**Probable pyruvate kinase, cytosolic isozyme (At4g26390), Arabidopsis thaliana**

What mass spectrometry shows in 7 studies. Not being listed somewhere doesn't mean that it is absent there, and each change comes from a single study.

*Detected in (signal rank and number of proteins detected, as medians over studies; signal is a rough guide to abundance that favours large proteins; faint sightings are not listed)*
leaf trichomes: no. 470 of 940 (1 study)
mature pollen: no. 1100 of 3700 (1 study)
root: no. 1800 of 6200 (2 studies, 460 to 3100)
leaf: no. 1500 of 2700 (2 studies, 1300 to 1700)

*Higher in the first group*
lon1-1 mutant vs wild type Col-0 [8-day-old dark-grown seedlings of Arabidopsis thaliana]: 1.8-fold (n=3)

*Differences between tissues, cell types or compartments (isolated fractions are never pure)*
purified trichomes vs trichome-depleted leaf [Arabidopsis thaliana]: 3.8-fold higher (n=4)